**Carbonic anhydrase (CA3) in Felis catus**

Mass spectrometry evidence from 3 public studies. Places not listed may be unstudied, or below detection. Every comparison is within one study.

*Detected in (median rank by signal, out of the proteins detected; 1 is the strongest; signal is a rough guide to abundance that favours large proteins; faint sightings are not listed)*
- skeletal muscle	#27 of 2100 (1 study)
- adipose tissue	#53 of 350 (1 study)
- brain	#270 of 1300 (1 study)
- renal cortex	#1200 of 2600 (1 study)